Pre-mRNA-splicing factor Syf2 (Syf2), Drosophila melanogaster

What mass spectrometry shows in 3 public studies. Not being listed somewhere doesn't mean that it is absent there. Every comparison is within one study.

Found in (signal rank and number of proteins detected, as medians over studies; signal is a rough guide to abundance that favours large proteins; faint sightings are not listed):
  prepupa | #3500 of 6900 (1 study)

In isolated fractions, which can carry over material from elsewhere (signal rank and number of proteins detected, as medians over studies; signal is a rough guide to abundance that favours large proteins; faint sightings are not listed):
  embryo, nucleus | #1100 of 3600 (1 study)

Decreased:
  dissected guts of adult female Drosophila melanogaster | P. entomophila infection (16 h) vs uninfected | 1.6x (n=5)